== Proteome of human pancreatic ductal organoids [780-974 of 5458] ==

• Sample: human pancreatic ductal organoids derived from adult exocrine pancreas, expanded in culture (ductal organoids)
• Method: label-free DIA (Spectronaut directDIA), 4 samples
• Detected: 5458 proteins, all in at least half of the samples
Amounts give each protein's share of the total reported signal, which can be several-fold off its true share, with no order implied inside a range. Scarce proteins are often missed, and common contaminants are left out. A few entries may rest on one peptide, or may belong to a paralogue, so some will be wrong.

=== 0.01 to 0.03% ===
ATP-binding cassette sub-family E member 1 (ABCE1) [P61221]; ATP-binding cassette sub-family F member 1 (ABCF1) [Q8NE71]; Palmitoyl-protein thioesterase ABHD10, mitochondrial (ABHD10) [Q9NUJ1]; 3-ketoacyl-CoA thiolase, mitochondrial (ACAA2) [P42765]; Acetyl-CoA acetyltransferase, mitochondrial (ACAT1) [P24752]; Cytosolic acyl coenzyme A thioester hydrolase (ACOT7) [O00154]; Low molecular weight phosphotyrosine protein phosphatase (ACP1) [P24666]; Adenylate kinase isoenzyme 1 (AK1) [P00568]; Adenylate kinase 4, mitochondrial (AK4) [P27144]; Aldo-keto reductase family 1 member A1 (AKR1A1) [P14550]; Aldehyde dehydrogenase X, mitochondrial (ALDH1B1) [P30837]; Ankyrin repeat domain-containing protein 22 (ANKRD22) [Q5VYY1]; Apoptosis inhibitor 5 (API5) [Q9BZZ5]; Adenine phosphoribosyltransferase (APRT) [P07741]; ADP-ribosylation factor 6 (ARF6) [P62330]; Arfaptin-1 (ARFIP1) [P53367]; Rho GTPase-activating protein 18 (ARHGAP18) [Q8N392]; Actin-related protein 2/3 complex subunit 5-like protein (ARPC5L) [Q9BPX5]; ATP synthase F(0) complex subunit e, mitochondrial (ATP5ME) [P56385]; Small ribosomal subunit protein mS38 (AURKAIP1) [Q9NWT8]; Cysteine--tRNA ligase, cytoplasmic (CARS1) [P49589].
Cell cycle and apoptosis regulator protein 2 (CCAR2) [Q8N163]; Cadherin-1 (CDH1) [P12830]; Charged multivesicular body protein 4b (CHMP4B) [Q9H444]; CDGSH iron-sulfur domain-containing protein 2 (CISD2) [Q8N5K1]; Chloride intracellular channel protein 4 (CLIC4) [Q9Y696]; Clathrin interactor 1 (CLINT1) [Q14677]; Clathrin light chain B (CLTB) [P09497]; 2',3'-cyclic-nucleotide 3'-phosphodiesterase (CNP) [P09543]; Cytochrome c oxidase assembly factor 6 homolog (COA6) [Q5JTJ3]; Carboxypeptidase D (CPD) [O75976]; Copine-1 (CPNE1) [Q99829]; Carnitine O-palmitoyltransferase 1, liver isoform (CPT1A) [P50416]; Cysteine-rich protein 1 (CRIP1) [P50238]; Cold shock domain-containing protein E1 (CSDE1) [O75534]; Src substrate cortactin (CTTN) [Q14247]; Coxsackievirus and adenovirus receptor (CXADR) [P78310]; Aspartate--tRNA ligase, mitochondrial (DARS2) [Q6PI48]; L-xylulose reductase (DCXR) [Q7Z4W1]; N(G),N(G)-dimethylarginine dimethylaminohydrolase 1 (DDAH1) [O94760]; DDRGK domain-containing protein 1 (DDRGK1) [Q96HY6]; Protein DEK (DEK) [P35659].
7-dehydrocholesterol reductase (DHCR7) [Q9UBM7]; Protein diaphanous homolog 1 (DIAPH1) [O60610]; DnaJ homolog subfamily B member 1 (DNAJB1) [P25685]; Dolichol-phosphate mannosyltransferase subunit 3 (DPM3) [Q9P2X0]; Cytoplasmic dynein 1 intermediate chain 2 (DYNC1I2) [Q13409]; Eukaryotic translation initiation factor 3 subunit A (EIF3A) [Q14152]; Eukaryotic translation initiation factor 3 subunit J (EIF3J) [O75822]; Eukaryotic translation initiation factor 5B (EIF5B) [O60841]; Epithelial cell adhesion molecule (EPCAM) [P16422]; Enhancer of rudimentary homolog (ERH) [P84090]; Eukaryotic peptide chain release factor subunit 1 (ETF1) [P62495]; Electron transfer flavoprotein-ubiquinone oxidoreductase, mitochondrial (ETFDH) [Q16134]; Persulfide dioxygenase ETHE1, mitochondrial (ETHE1) [O95571]; FAS-associated factor 2 (FAF2) [Q96CS3]; Constitutive coactivator of PPAR-gamma-like protein 1 (FAM120A) [Q9NZB2]; Phenylalanine--tRNA ligase alpha subunit (FARSA) [Q9Y285]; Farnesyl pyrophosphate synthase (FDPS) [P14324]; Peptidyl-prolyl cis-trans isomerase FKBP3 (FKBP3) [Q00688]; Fascin (FSCN1) [Q16658]; Tissue alpha-L-fucosidase (FUCA1) [P04066]; Glycine amidinotransferase, mitochondrial (GATM) [P50440].
Glutamate--cysteine ligase catalytic subunit (GCLC) [P48506]; Growth/differentiation factor 10 (GDF10) [P55107]; Glycerol-3-phosphate dehydrogenase, mitochondrial (GPD2) [P43304]; Histidine--tRNA ligase, cytoplasmic (HARS1) [P12081]; Heme-binding protein 1 (HEBP1) [Q9NRV9]; Hexokinase-1 (HK1) [P19367]; High mobility group protein B2 (HMGB2) [P26583]; Hydroxymethylglutaryl-CoA lyase, mitochondrial (HMGCL) [P35914]; Heterogeneous nuclear ribonucleoprotein A/B (HNRNPAB) [Q99729]; 17-beta-hydroxysteroid dehydrogenase type 2 (HSD17B2) [P37059]; Heat shock 70 kDa protein 4 (HSPA4) [P34932]; Insulin-degrading enzyme (IDE) [P14735]; Jupiter microtubule associated homolog 2 (JPT2) [Q9H910]; Kalirin (KALRN) [O60229]; Cytosol aminopeptidase (LAP3) [P28838]; Delta(14)-sterol reductase LBR (LBR) [Q14739]; Galectin-1 (LGALS1) [P09382]; LLGL scribble cell polarity complex component 2 (LLGL2) [Q6P1M3]; Lamin-B2 (LMNB2) [Q03252]; Lipolysis-stimulated lipoprotein receptor (LSR) [Q86X29]; Leukotriene A-4 hydrolase (LTA4H) [P09960].
Dual specificity mitogen-activated protein kinase kinase 1 (MAP2K1) [Q02750]; Microtubule-associated protein RP/EB family member 1 (MAPRE1) [Q15691]; S-adenosylmethionine synthase isoform type-2 (MAT2A) [P31153]; Malignant T-cell-amplified sequence 1 (MCTS1) [Q9ULC4]; NADP-dependent malic enzyme (ME1) [P48163]; Mitotic interactor and substrate of PLK1 (MISP) [Q8IVT2]; Large ribosomal subunit protein mL54 (MRPL54) [Q6P161]; ATP synthase F(0) complex subunit a (MT-ATP6) [P00846]; Diphosphomevalonate decarboxylase (MVD) [P53602]; Unconventional myosin-Id (MYO1D) [O94832]; Unconventional myosin-VI (MYO6) [Q9UM54]; Nucleosome assembly protein 1-like 4 (NAP1L4) [Q99733]; Alpha-soluble NSF attachment protein (NAPA) [P54920]; NAD(P)H-hydrate epimerase (NAXE) [Q8NCW5]; NADH dehydrogenase [ubiquinone] 1 alpha subcomplex subunit 8 (NDUFA8) [P51970]; NADH dehydrogenase [ubiquinone] 1 beta subcomplex subunit 10 (NDUFB10) [O96000]; NADH dehydrogenase [ubiquinone] 1 beta subcomplex subunit 11, mitochondrial (NDUFB11) [Q9NX14]; NADH dehydrogenase [ubiquinone] iron-sulfur protein 2, mitochondrial (NDUFS2) [O75306]; NADH dehydrogenase [ubiquinone] flavoprotein 2, mitochondrial (NDUFV2) [P19404]; Protein NipSnap homolog 1 (NIPSNAP1) [Q9BPW8]; Nucleolar protein 58 (NOP58) [Q9Y2X3].
Puromycin-sensitive aminopeptidase (NPEPPS) [P55786]; Nucleobindin-1 (NUCB1) [Q02818]; Nuclear mitotic apparatus protein 1 (NUMA1) [Q14980]; Occludin (OCLN) [Q16625]; Oxysterol-binding protein 1 (OSBP) [P22059]; Oligosaccharyltransferase complex subunit OSTC (OSTC) [Q9NRP0]; Succinyl-CoA:3-ketoacid coenzyme A transferase 1, mitochondrial (OXCT1) [P55809]; PCNA-interacting partner (PARPBP) [Q9NWS1]; Protein disulfide-isomerase A5 (PDIA5) [Q14554]; Pyridoxal-dependent decarboxylase domain-containing protein 1 (PDXDC1) [Q6P996]; ATP-dependent 6-phosphofructokinase, liver type (PFKL) [P17858]; Polycystin-1 (PKD1) [P98161]; Putative beta-actin-like protein 3 (POTEKP) [Q9BYX7]; Inorganic pyrophosphatase 2, mitochondrial (PPA2) [Q9H2U2]; Serine/threonine-protein phosphatase PP1-alpha catalytic subunit (PPP1CA) [P62136]; Serine/threonine-protein phosphatase 6 catalytic subunit (PPP6C) [O00743]; Protein arginine N-methyltransferase 1 (PRMT1) [Q99873]; Proteasome subunit alpha type-7 (PSMA7) [O14818]; Proteasome subunit beta type-2 (PSMB2) [P49721]; Proteasome subunit beta type-6 (PSMB6) [P28072]; Proteasome subunit beta type-7 (PSMB7) [Q99436].
26S proteasome regulatory subunit 6A (PSMC3) [P17980]; 26S proteasome non-ATPase regulatory subunit 14 (PSMD14) [O00487]; 26S proteasome non-ATPase regulatory subunit 5 (PSMD5) [Q16401]; 26S proteasome non-ATPase regulatory subunit 8 (PSMD8) [P48556]; Poly(U)-binding-splicing factor PUF60 (PUF60) [Q9UHX1]; Pyrroline-5-carboxylate reductase 1, mitochondrial (PYCR1) [P32322]; Ras-related protein Rab-14 (RAB14) [P61106]; Ras-related protein Rab-27A (RAB27A) [P51159]; Ras-related C3 botulinum toxin substrate 1 (RAC1) [P63000]; DNA repair protein RAD50 (RAD50) [Q92878]; Histone-binding protein RBBP4 (RBBP4) [Q09028]; RNA-binding protein 39 (RBM39) [Q14498]; RNA-binding motif protein, X chromosome (RBMX) [P38159]; Receptor expression-enhancing protein 5 (REEP5) [Q00765]; Receptor expression-enhancing protein 6 (REEP6) [Q96HR9]; Transforming protein RhoA (RHOA) [P61586]; Large ribosomal subunit protein eL33 (RPL35A) [P18077]; Large ribosomal subunit protein eL42 (RPL36A) [P83881]; RNA-splicing ligase RtcB homolog (RTCB) [Q9Y3I0]; Deoxynucleoside triphosphate triphosphohydrolase SAMHD1 (SAMHD1) [Q9Y3Z3]; Specifically androgen-regulated gene protein (SARG) [Q9BW04].
Sec1 family domain-containing protein 1 (SCFD1) [Q8WVM8]; 45 kDa calcium-binding protein (SDF4) [Q9BRK5]; Protein transport protein Sec16A (SEC16A) [O15027]; Protein transport protein Sec23B (SEC23B) [Q15437]; Septin-2 (SEPTIN2) [Q15019]; Septin-7 (SEPTIN7) [Q16181]; Serpin B5 (SERPINB5) [P36952]; Splicing factor, proline- and glutamine-rich (SFPQ) [P23246]; Electrogenic aspartate/glutamate antiporter SLC25A13, mitochondrial (SLC25A13) [Q9UJS0]; ADP/ATP translocase 3 (SLC25A6) [P12236]; U1 small nuclear ribonucleoprotein A (SNRPA) [P09012]; Small nuclear ribonucleoprotein E (SNRPE) [P62304]; Sterol O-acyltransferase 1 (SOAT1) [P35610]; Signal recognition particle subunit SRP54 (SRP54) [P61011]; Signal recognition particle 9 kDa protein (SRP9) [P49458]; Signal recognition particle receptor subunit beta (SRPRB) [Q9Y5M8]; Serine/arginine-rich splicing factor 3 (SRSF3) [P84103]; Serine/arginine-rich splicing factor 9 (SRSF9) [Q13242]; FACT complex subunit SSRP1 (SSRP1) [Q08945]; START domain-containing protein 10 (STARD10) [Q9Y365]; STE20/SPS1-related proline-alanine-rich protein kinase (STK39) [Q9UEW8].
Serine-threonine kinase receptor-associated protein (STRAP) [Q9Y3F4]; Surfeit locus protein 4 (SURF4) [O15260]; Synaptophysin-like protein 1 (SYPL1) [Q16563]; Very-long-chain enoyl-CoA reductase (TECR) [Q9NZ01]; Calcineurin B homologous protein 3 (TESC) [Q96BS2]; Thyroid hormone receptor-associated protein 3 (THRAP3) [Q9Y2W1]; Metalloproteinase inhibitor 1 (TIMP1) [P01033]; Talin-1 (TLN1) [Q9Y490]; Transmembrane 9 superfamily member 2 (TM9SF2) [Q99805]; Transmembrane 9 superfamily member 4 (TM9SF4) [Q92544]; Transmembrane emp24 domain-containing protein 5 (TMED5) [Q9Y3A6]; Transmembrane protein 51 (TMEM51) [Q9NW97]; Lamina-associated polypeptide 2, isoforms beta/gamma (TMPO) [P42167]; Transportin-1 (TNPO1) [Q92973]; Tumor protein D52 (TPD52) [P55327]; Tropomyosin alpha-1 chain (TPM1) [P09493]; Translin (TSN) [Q15631]; Thioredoxin-like protein 1 (TXNL1) [O43396]; Thioredoxin reductase 1, cytoplasmic (TXNRD1) [Q16881]; Ubiquitin-conjugating enzyme E2 N (UBE2N) [P61088]; Ubiquitin carboxyl-terminal hydrolase isozyme L5 (UCHL5) [Q9Y5K5].
E3 UFM1-protein ligase 1 (UFL1) [O94874]; Regulator of nonsense transcripts 1 (UPF1) [Q92900]; Cytochrome b-c1 complex subunit Rieske, mitochondrial (UQCRFS1) [P47985]; Ubiquitin carboxyl-terminal hydrolase 5 (USP5) [P45974]; Vacuolar protein sorting-associated protein 26A (VPS26A) [O75436]; WD repeat-containing protein 74 (WDR74) [Q6RFH5].